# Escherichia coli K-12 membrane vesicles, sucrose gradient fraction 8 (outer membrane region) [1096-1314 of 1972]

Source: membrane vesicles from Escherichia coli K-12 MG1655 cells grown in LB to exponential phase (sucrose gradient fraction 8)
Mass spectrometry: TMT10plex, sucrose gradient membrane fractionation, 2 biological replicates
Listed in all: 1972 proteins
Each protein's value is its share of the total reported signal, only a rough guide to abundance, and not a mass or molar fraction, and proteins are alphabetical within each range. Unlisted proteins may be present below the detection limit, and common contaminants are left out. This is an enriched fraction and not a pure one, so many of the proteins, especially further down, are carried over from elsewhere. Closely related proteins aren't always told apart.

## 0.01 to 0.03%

| gene | protein id | description | usual location |
| --- | --- | --- | --- |
| adk | P69441 | Adenylate kinase | cytoplasm |
| ahpF | P35340 | Alkyl hydroperoxide reductase subunit F |  |
| alaC | P77434 | Glutamate-pyruvate aminotransferase AlaC | cytoplasm |
| alsA | P32721 | D-allose import ATP-binding protein AlsA | cell inner membrane |
| alx | P42601 | Putative membrane-bound redox modulator Alx | cell inner membrane |
| ansA | P0A962 | L-asparaginase 1 | cytoplasm |
| ansB | P00805 | L-asparaginase 2 | periplasm |
| ansP | P77610 | L-asparagine permease | cell inner membrane |
| argB | P0A6C8 | Acetylglutamate kinase | cytoplasm |
| aroF | P00888 | Phospho-2-dehydro-3-deoxyheptonate aldolase, Tyr-sensitive |  |
| atoC | Q06065 | Regulatory protein AtoC | cytoplasm |
| basR | P30843 | Transcriptional regulatory protein BasR | cytoplasm |
| basS | P30844 | Sensor protein BasS | cell inner membrane |
| bcp | P0AE52 | Peroxiredoxin Bcp |  |
| bglX | P33363 | Periplasmic beta-glucosidase | periplasm |
| bsmA | P39297 | Lipoprotein BsmA | cell membrane |
| btuD | P06611 | Vitamin B12 import ATP-binding protein BtuD | cell inner membrane |
| ccmF | P33927 | Cytochrome c-type biogenesis protein CcmF | cell inner membrane |
| cobS | P36561 | Adenosylcobinamide-GDP ribazoletransferase | cell inner membrane |
| creC | P08401 | Sensor protein CreC | cell inner membrane |
| csgG | P0AEA2 | Curli production assembly/transport component CsgG | cell membrane |
| cspC | P0A9Y6 | Cold shock-like protein CspC | cytoplasm |
| cysK | P0ABK5 | Cysteine synthase A |  |
| cysN | P23845 | Sulfate adenylyltransferase subunit 1 |  |
| dgcN | P46139 | Diguanylate cyclase DgcN | cell inner membrane |
| dgkA | P0ABN1 | Diacylglycerol kinase | cell inner membrane |
| dinF | P28303 | DNA damage-inducible protein F | cell inner membrane |
| dinG | P27296 | ATP-dependent DNA helicase DinG |  |
| dlsT | P42628 | Probable serine transporter | cell inner membrane |
| dmlR | P76250 | HTH-type transcriptional regulator DmlR |  |
| dmsB | P18776 | Anaerobic dimethyl sulfoxide reductase chain B |  |
| dnaQ | P03007 | DNA polymerase III subunit epsilon |  |
| dppB | P0AEF8 | Dipeptide transport system permease protein DppB | cell inner membrane |
| dsbG | P77202 | Thiol:disulfide interchange protein DsbG | periplasm |
| dtpB | P36837 | Dipeptide and tripeptide permease B | cell inner membrane |
| elyC | P0AB01 | Envelope biogenesis factor ElyC | cell inner membrane |
| engB | P0A6P7 | Probable GTP-binding protein EngB |  |
| fabR | P0ACU5 | HTH-type transcriptional repressor FabR | cytoplasm |
| fdhE | P13024 | Protein FdhE | cytoplasm |
| fieF | P69380 | Cation-efflux pump FieF | cell inner membrane |
| flk | P15286 | Flagellar regulator flk | cell inner membrane |
| folP | P0AC13 | Dihydropteroate synthase |  |
| galE | P09147 | UDP-glucose 4-epimerase |  |
| galK | P0A6T3 | Galactokinase | cytoplasm |
| galP | P0AEP1 | Galactose-proton symporter | cell inner membrane |
| garD | P39829 | Galactarate dehydratase (L-threo-forming) |  |
| garP | P0AA80 | Probable galactarate/D-glucarate transporter GarP | cell inner membrane |
| glk | P0A6V8 | Glucokinase | cytoplasm |
| glpR | P0ACL0 | Glycerol-3-phosphate regulon repressor |  |
| gltA | P0ABH7 | Citrate synthase |  |
| gltD | P09832 | Glutamate synthase [NADPH] small chain |  |
| gltX | P04805 | Glutamate--tRNA ligase | cytoplasm |
| gmhA | P63224 | Phosphoheptose isomerase | cytoplasm |
| gntU | P0AC96 | Low-affinity gluconate transporter | cell inner membrane |
| grcA | P68066 | Autonomous glycyl radical cofactor |  |
| groES | P0A6F9 | Co-chaperonin GroES | cytoplasm |
| grpE | P09372 | Protein GrpE | cytoplasm |
| gshA | P0A6W9 | Glutamate--cysteine ligase |  |
| hemC | P06983 | Porphobilinogen deaminase |  |
| hisB | P06987 | Histidine biosynthesis bifunctional protein HisB | cytoplasm |
| hisI | P06989 | Histidine biosynthesis bifunctional protein HisIE | cytoplasm |
| hupB | P0ACF4 | DNA-binding protein HU-beta |  |
| hyaB | P0ACD8 | Hydrogenase-1 large chain | cell membrane |
| hybB | P37180 | Probable Ni/Fe-hydrogenase 2 b-type cytochrome subunit | cell inner membrane |
| ihfA | P0A6X7 | Integration host factor subunit alpha | cytoplasm and nucleoid |
| ilvH | P00894 | Acetolactate synthase isozyme 3 small subunit |  |
| kch | P31069 | Voltage-gated potassium channel Kch | cell inner membrane |
| kefB | P45522 | Glutathione-regulated potassium-efflux system protein KefB | cell inner membrane |
| ldhA | P52643 | D-lactate dehydrogenase |  |
| leuA | P09151 | 2-isopropylmalate synthase | cytoplasm |
| lplA | P32099 | Lipoate-protein ligase A | cytoplasm |
| lptC | P0ADV9 | Lipopolysaccharide export system protein LptC | cell inner membrane |
| lpxB | P10441 | Lipid-A-disaccharide synthase |  |
| lpxD | P21645 | UDP-3-O-(3-hydroxymyristoyl)glucosamine N-acyltransferase |  |
| luxS | P45578 | S-ribosylhomocysteine lyase |  |
| lysC | P08660 | Lysine-sensitive aspartokinase 3 |  |
| lysO | P75826 | Lysine exporter LysO | cell inner membrane |
| lysP | P25737 | Lysine-specific permease LysP | cell inner membrane |
| mdtC | P76399 | Multidrug resistance protein MdtC | cell inner membrane |
| menB | P0ABU0 | 1,4-dihydroxy-2-naphthoyl-CoA synthase |  |
| menF | P38051 | Isochorismate synthase MenF |  |
| minC | P18196 | Septum site-determining protein MinC |  |
| minE | P0A734 | Cell division topological specificity factor |  |
| moaB | P0AEZ9 | Molybdenum cofactor biosynthesis protein B |  |
| moeB | P12282 | Molybdopterin-synthase adenylyltransferase |  |
| mppA | P77348 | Periplasmic murein peptide-binding protein MppA | periplasm |
| msrC | P76270 | Free methionine-R-sulfoxide reductase |  |
| mtgA | P46022 | Biosynthetic peptidoglycan transglycosylase | cell inner membrane |
| mug | P0A9H1 | G/U mismatch-specific DNA glycosylase | cytoplasm |
| murP | P77272 | PTS system N-acetylmuramic acid-specific EIIBC component | cell inner membrane |
| mutM | P05523 | Formamidopyrimidine-DNA glycosylase |  |
| nadR | P27278 | Trifunctional NAD biosynthesis/regulator protein NadR | cell membrane and cytoplasm |
| nagB | P0A759 | Glucosamine-6-phosphate deaminase |  |
| nanK | P45425 | N-acetylmannosamine kinase |  |
| nikB | P33591 | Nickel transport system permease protein NikB | cell inner membrane |
| norR | P37013 | Anaerobic nitric oxide reductase transcription regulator NorR |  |
| nuoJ | P0AFE0 | NADH-quinone oxidoreductase subunit J | cell inner membrane |
| nuoK | P0AFE4 | NADH-quinone oxidoreductase subunit K | cell inner membrane |
| nuoM | P0AFE8 | NADH-quinone oxidoreductase subunit M | cell inner membrane |
| panF | P16256 | Sodium/pantothenate symporter | cell inner membrane |
| panZ | P37613 | PanD regulatory factor |  |
| patZ | P76594 | Peptidyl-lysine N-acetyltransferase PatZ |  |
| pcm | P0A7A5 | Protein-L-isoaspartate O-methyltransferase | cytoplasm |
| pdeB | P77473 | Probable cyclic di-GMP phosphodiesterase PdeB | cell inner membrane |
| pdeC | P32701 | Probable cyclic di-GMP phosphodiesterase PdeC | cell inner membrane |
| pepD | P15288 | Cytosol non-specific dipeptidase |  |
| pgpC | P0AD42 | Phosphatidylglycerophosphatase C | cell inner membrane |
| plsX | P27247 | Phosphate acyltransferase | cytoplasm |
| ppiB | P23869 | Peptidyl-prolyl cis-trans isomerase B | cytoplasm |
| prfA | P0A7I0 | Peptide chain release factor RF1 | cytoplasm |
| prmB | P39199 | Ribosomal protein uL3 glutamine methyltransferase |  |
| pspC | P0AFN2 | Phage shock protein C | cell inner membrane |
| ptrA | P05458 | Protease 3 | periplasm |
| pyrH | P0A7E9 | Uridylate kinase | cytoplasm |
| queC | P77756 | 7-cyano-7-deazaguanine synthase |  |
| radD | P33919 | Putative DNA repair helicase RadD |  |
| raiA | P0AD49 | Ribosome-associated inhibitor A |  |
| ratB | P52119 | UPF0125 protein RatB |  |
| rbsC | P0AGI1 | Ribose import permease protein RbsC | cell inner membrane |
| rdgC | P36767 | Recombination-associated protein RdgC | cytoplasm and nucleoid |
| recD | P04993 | RecBCD enzyme subunit RecD |  |
| recF | P0A7H0 | DNA replication and repair protein RecF | cytoplasm |
| ribA | P0A7I7 | GTP cyclohydrolase-2 |  |
| rlmF | P75782 | Ribosomal RNA large subunit methyltransferase F | cytoplasm |
| rlmG | P42596 | Ribosomal RNA large subunit methyltransferase G | cytoplasm |
| rlmH | P0A8I8 | Ribosomal RNA large subunit methyltransferase H | cytoplasm |
| rlmI | P75876 | Ribosomal RNA large subunit methyltransferase I | cytoplasm |
| rpmD | P0AG51 | Large ribosomal subunit protein uL30 |  |
| rpmE | P0A7M9 | Large ribosomal subunit protein bL31 |  |
| rsd | P0AFX4 | Regulator of sigma D | cytoplasm |
| rsmC | P39406 | Ribosomal RNA small subunit methyltransferase C | cytoplasm |
| rsmI | P67087 | Ribosomal RNA small subunit methyltransferase I | cytoplasm |
| rsuA | P0AA43 | Ribosomal small subunit pseudouridine synthase A |  |
| rsxG | P77285 | Ion-translocating oxidoreductase complex subunit G | cell inner membrane |
| ruvC | P0A814 | Crossover junction endodeoxyribonuclease RuvC | cytoplasm |
| sapB | P0AGH3 | Putrescine export system permease protein SapB | cell inner membrane |
| sbcB | P04995 | Exodeoxyribonuclease I |  |
| sbmA | P0AFY6 | Peptide antibiotic transporter SbmA | cell inner membrane |
| secB | P0AG86 | Protein-export protein SecB | cytoplasm |
| serS | P0A8L1 | Serine--tRNA ligase | cytoplasm |
| slmA | P0C093 | Nucleoid occlusion factor SlmA | cytoplasm and nucleoid |
| sodA | P00448 | Superoxide dismutase [Mn] |  |
| speD | P0A7F6 | S-adenosylmethionine decarboxylase proenzyme |  |
| sspA | P0ACA3 | Stringent starvation protein A |  |
| tgt | P0A847 | Queuine tRNA-ribosyltransferase |  |
| thiQ | P31548 | Thiamine import ATP-binding protein ThiQ | cell inner membrane |
| tnaB | P23173 | Low affinity tryptophan permease | cell inner membrane |
| topB | P14294 | DNA topoisomerase 3 |  |
| trmD | P0A873 | tRNA (guanine-N(1)-)-methyltransferase | cytoplasm |
| ubiF | P75728 | 3-demethoxyubiquinol 3-hydroxylase | cytoplasm |
| ubiJ | P0ADP7 | Ubiquinone biosynthesis accessory factor UbiJ | cytoplasm |
| ubiT | P64599 | Ubiquinone biosynthesis accessory factor UbiT |  |
| ugpC | P10907 | sn-glycerol-3-phosphate import ATP-binding protein UgpC | cell inner membrane |
| ugpQ | P10908 | Glycerophosphodiester phosphodiesterase, cytoplasmic | cytoplasm |
| uvrC | P0A8G0 | UvrABC system protein C | cytoplasm |
| wbbL | P36667 | Rhamnosyltransferase WbbL |  |
| wecC | P27829 | UDP-N-acetyl-D-mannosamine dehydrogenase |  |
| yaeQ | P0AA97 | Uncharacterized protein YaeQ |  |
| yafK | P0AA99 | Putative L,D-transpeptidase YafK |  |
| ybbP | P77504 | Uncharacterized ABC transporter permease YbbP | cell membrane |
| ybcJ | P0AAS7 | Putative RNA-binding protein YbcJ |  |
| ybiO | P75783 | Moderate conductance mechanosensitive channel YbiO | cell inner membrane |
| ybjT | P75822 | Putative NAD(P)-binding protein YbjT | cell inner membrane |
| ycaM | P75835 | Inner membrane transporter YcaM | cell inner membrane |
| yccA | P0AAC6 | Modulator of FtsH protease YccA | cell inner membrane |
| ydhQ | P77552 | Protein YdhQ |  |
| yeeA | P33011 | Inner membrane protein YeeA | cell inner membrane |
| yeeZ | P0AD12 | Protein YeeZ |  |
| yeiH | P62723 | UPF0324 inner membrane protein YeiH | cell inner membrane |
| yejB | P0AFU0 | Inner membrane ABC transporter permease protein YejB | cell inner membrane |
| ygaP | P55734 | Thiosulfate sulfurtransferase YgaP | cell inner membrane |
| ygfZ | P0ADE8 | tRNA-modifying protein YgfZ | cytoplasm |
| yggE | P0ADS6 | Uncharacterized protein YggE |  |
| yhaJ | P67660 | Probable HTH-type transcriptional regulator YhaJ |  |
| yjaG | P32680 | Uncharacterized protein YjaG |  |
| yjcH | P0AF54 | Inner membrane protein YjcH | cell inner membrane |
| yjjU | P39407 | Uncharacterized protein YjjU |  |
| ykgF | P77536 | Uncharacterized electron transport protein YkgF |  |
| ykgG | P77433 | Uncharacterized protein YkgG |  |
| ylaC | P0AAS0 | Inner membrane protein YlaC | cell inner membrane |
| yncE | P76116 | Uncharacterized protein YncE |  |
| yqeB | Q46808 | Uncharacterized protein YqeB |  |
| yqgE | P0A8W5 | UPF0301 protein YqgE |  |
| yrbL | P64610 | Uncharacterized protein YrbL |  |
| ytjB | P0AGC7 | Probable inner membrane protein Smp | cell inner membrane |
| zapE | P64612 | Cell division protein ZapE | cytoplasm |
| zraR | P14375 | Transcriptional regulatory protein ZraR | cytoplasm |

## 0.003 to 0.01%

| gene | accession | protein | usual location |
| --- | --- | --- | --- |
| argP | P0A8S1 | HTH-type transcriptional regulator ArgP |  |
| can | P61517 | Carbonic anhydrase 2 |  |
| clcA | P37019 | H(+)/Cl(-) exchange transporter ClcA | cell inner membrane |
| clpS | P0A8Q6 | ATP-dependent Clp protease adapter protein ClpS |  |
| cvrA | P76007 | K(+)/H(+) antiporter NhaP2 | cell inner membrane |
| dcd | P28248 | dCTP deaminase |  |
| dsbA | P0AEG4 | Thiol:disulfide interchange protein DsbA | periplasm |
| eutB | P0AEJ6 | Ethanolamine ammonia-lyase large subunit | bacterial microcompartment |
| gcvA | P0A9F6 | Glycine cleavage system transcriptional activator | cytoplasm |
| gnsB | P77695 | Protein GnsB |  |
| ihfB | P0A6Y1 | Integration host factor subunit beta | cytoplasm |
| lgt | P60955 | Phosphatidylglycerol--prolipoprotein diacylglyceryl transferase | cell inner membrane |
| nadE | P18843 | NH(3)-dependent NAD(+) synthetase |  |
| narK | P10903 | Nitrate/nitrite antiporter NarK | cell inner membrane |
| nuoN | P0AFF0 | NADH-quinone oxidoreductase subunit N | cell inner membrane |
| panE | P0A9J4 | 2-dehydropantoate 2-reductase | cytoplasm |
| rnhB | P10442 | Ribonuclease HII | cytoplasm |
| rssB | P0AEV1 | Regulator of RpoS |  |
| tcyL | P0AFT2 | L-cystine transport system permease protein TcyL | cell inner membrane |
| ubiI | P25535 | 2-octaprenylphenol hydroxylase | cytoplasm |
| ybjQ | P0A8C1 | UPF0145 protein YbjQ |  |
| ycbB | P22525 | Probable L,D-transpeptidase YcbB | membrane |
| ydhK | P76186 | Uncharacterized transporter YdhK | cell membrane |
| yedE | P31064 | Probable transporter YedE | cell inner membrane |
| yegD | P36928 | Uncharacterized chaperone protein YegD |  |
| yejE | P33915 | Inner membrane ABC transporter permease protein YejE | cell inner membrane |
| ygfX | Q46824 | Inner membrane protein YgfX | cell inner membrane |
| yjjJ | P39410 | Toxin YjjJ |  |
| ykgE | P77252 | Uncharacterized protein YkgE |  |
| ymgG | Q7DFV3 | UPF0757 protein YmgG |  |
| ynaI | P0AEB5 | Low conductance mechanosensitive channel YnaI | cell inner membrane |
| yqhC | Q46855 | HTH-type transcriptional regulator YqhC |  |